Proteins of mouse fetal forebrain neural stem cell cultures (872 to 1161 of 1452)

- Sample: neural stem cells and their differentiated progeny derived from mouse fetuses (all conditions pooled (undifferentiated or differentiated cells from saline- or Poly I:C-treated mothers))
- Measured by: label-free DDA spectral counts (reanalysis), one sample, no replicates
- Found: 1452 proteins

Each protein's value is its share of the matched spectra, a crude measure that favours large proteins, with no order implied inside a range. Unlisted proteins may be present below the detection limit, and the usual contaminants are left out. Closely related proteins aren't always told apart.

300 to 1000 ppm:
Abhd4; Acad8; Acp1; Adk; Amdhd2; Ap2a1; Atp6v1h; Casp3; Cdc5l; Chchd3; Ckap5.
Clasp2; Ctsa; Ctsl; Dap3; Ddx19a; Ddx42; Dmd; Dock7; Erp29; Etf1; Fech.
Fis1; Gfm1; Gnaq; Gpd1l; Gps1; Gsr; Hdac1; Hdhd5; Hexa; Hexb; Hmgb3.
Iars1; Impdh2; Itgb8; Lonp2; Lrrc47; Mcm6; Ncald; Nsf; Nudt21; Nup107; Nup98.
Oxr1; Pcna; Phyhipl; Pitpna; Plcd1; Prcp; Psma3; Psmd7; Ptcd3; Qdpr; Rab2a.
Rad23b; Rcc2; Rcn1; Rida; Rpl26; Rpn2; Rps13; Rps9; Sars1; Serpine2; Sf3a3.
Smarcc2; Snrpa1; Snrpb; Snrpd2; Snw1; Snx6; Stxbp1; Timm44; Tomm34; Trim9; Trnt1.
Txnl1; Ube2n; Uggt1.

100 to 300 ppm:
Abcf1; Acot2; Actl6a; Acyp1; Adhfe1; Adrm1; Agps; Akap8; Akr7a2; Ankfy1; Anxa7; Ap2m1; Arpc1b; Atp6v0d1; Atp6v1c1; Atp6v1e1; Bckdha; Bckdhb; Blvrb; Bpnt1; C1qbp; Cacybp; Cask; Ccar2; Celf2; Chchd6.
Chmp4b; Chtop; Cirbp; Clic1; Clybl; Cnpy2; Copz1; Coq9; Coro1b; Cox6c; Cpne3; Cpt2; Cracd; Cul4b; Dcps; Ddx23; Ddx39a; Dek; Dhrs4; Dkc1; Dnaja1; Dnaja2; Dtna; Dynll1; Dynlrb1; Eci1.
Ecpas; Eif1; Eif1ax; Eif3h; Eif3l; Eif4g1; Eif5; Eif6; Elavl1; Emc8; Erbin; Ethe1; Fam120c; Farsa; Fkbp1a; Flot1; Fyn; Get3; Gmfb; Gnas; Gng12; Grhpr; Gyg1; Hdhd2; Hgs; Hnrnph3.
Hook3; Hsd17b11; Ilk; Ipo7; Iqgap1; Isoc1; Itpa; Klc1; Lamtor3; Larp7; Lig3; Limch1; Lin7c; Lzic; Magoh; Map2k1; Mat2a; Mat2b; Mcm2; Mecr; Mif; Mrpl12; Mrps18b; Mrps35; Mta2; Mtpn.
Mvk; Myg1; Naa15; Nae1; Nars1; Naxd; Naxe; Ncoa5; Ncstn; Ndufa2; Ndufa6; Ndufab1; Ndufs6; Nfia; Nmral1; Nova2; Nploc4; Nsdhl; Nup214; Nup35; Osbpl1a; Pafah1b3; Paip1; Pak2; Pdap1; Pdcd6.
Pdcd6ip; Pgam5; Pgm3; Pgpep1; Phpt1; Plaa; Pls3; Poldip2; Ppid; Ppm1g; Ppp2r5d; Ppt1; Prdx4; Prkcb; Prps2; Psmb2; Psmb7; Psmd14; Psmd4; Psme3; Psph; Ptbp2; Ptgr2; Ptgr3; Ptpra; Q9CYS6 (Uncharacterized protein C2orf72 homolog).
Qars1; Rab10; Rab14; Rac1; Rad21; Rap2b; Rbm3; Rpl18a; Rpl9; Rps15a; Rps2; Rps20; Rps25; Rragc; RTRAF; Ruvbl1; Sarnp; Sart3; Scfd1; Sephs1; Septin8; Sh3bgrl; Slc1a3; Slc25a25; Smarce1; Snap23.
Snrpe; Snx1; Snx12; Sri; Srrm1; Srrt; Stmn1; Tcea1; Tfrc; Timm50; Timm9; Tmed10; Tmed7; Tollip; Tomm40; Tpp1; Trip12; Tsfm; Tsn; Tst; Tubb4b; Ube2v2; Ubxn1; Ugdh; Uqcrh; Vta1.
Ythdf3; Znf326.